Title: Drosophila melanogaster gry (Trafficking protein particle complex subunit 11) [Q8IRE3]

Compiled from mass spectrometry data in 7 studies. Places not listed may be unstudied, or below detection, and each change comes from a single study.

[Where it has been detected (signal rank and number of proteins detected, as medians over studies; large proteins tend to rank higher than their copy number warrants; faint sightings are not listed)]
* S2R+ cells — #890 of 4200 (1 study)
* prepupa — #2600 of 6900 (1 study)
* larva — #2600 of 5000 (1 study)
* head — #3300 of 5800 (2 studies, 3200 to 3400)
* testis — #3400 of 5700 (1 study)

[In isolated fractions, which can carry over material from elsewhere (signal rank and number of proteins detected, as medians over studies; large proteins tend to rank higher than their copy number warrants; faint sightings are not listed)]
* S2 cells, lipid droplets — #950 of 4100 (1 study)

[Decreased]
* indirect flight muscles of adult Drosophila melanogaster | salm knockdown vs wild type | 2.7× (n=2)
* Drosophila S2R+ cells | Fl(2)d knockdown vs lacZ control knockdown | 1.5× (n=4)

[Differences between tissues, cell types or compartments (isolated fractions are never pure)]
* Drosophila melanogaster | jump muscle vs flight muscle | 13× lower (n=2)